Title: Mesocricetus auratus Apob (Apolipoprotein B-100)

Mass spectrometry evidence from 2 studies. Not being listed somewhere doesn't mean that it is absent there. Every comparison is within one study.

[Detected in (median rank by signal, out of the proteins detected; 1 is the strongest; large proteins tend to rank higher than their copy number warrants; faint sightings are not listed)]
BHK-21 cells	#3400 of 7000 (1 study)

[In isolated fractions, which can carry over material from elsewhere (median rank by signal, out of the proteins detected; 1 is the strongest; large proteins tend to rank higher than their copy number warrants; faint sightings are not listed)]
blood plasma, high density lipoprotein	#6 of 71 (1 study)

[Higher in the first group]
hamster BHK-21 fibroblast cells; 4 °C cold exposure vs 37 °C: 1.6× (n=4)

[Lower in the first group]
HDL (1.063-1.21 g/ml density fraction) isolated from plasma of chow-fed golden Syrian hamsters; human CETP adenovirus vs Ad-Null adenovirus: 3× (n=4)